**PF3D7_1320500 SNARE protein, putative in Plasmodium falciparum [C0H5C6]**

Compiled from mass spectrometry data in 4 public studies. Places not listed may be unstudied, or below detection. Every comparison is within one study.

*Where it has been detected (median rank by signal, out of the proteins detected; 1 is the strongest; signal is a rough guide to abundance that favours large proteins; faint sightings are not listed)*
- cultured cells; rank 2400 of 3500 (1 study)
- asexual blood stage (Plasmodium falciparum with Homo sapiens); rank 3400 of 5900 (1 study)
- gametocytes; rank 3100 of 4700 (1 study)

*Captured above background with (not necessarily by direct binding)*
- rapalog-induced miniTurbo recruitment to PfVAP vs no rapalog [streptavidin pull-downs from Plasmodium falciparum 3D7 blood-stage parasites expressing 2xFKBP-PfVAP and FRB-miniTurbo]: 2.3× (n=3)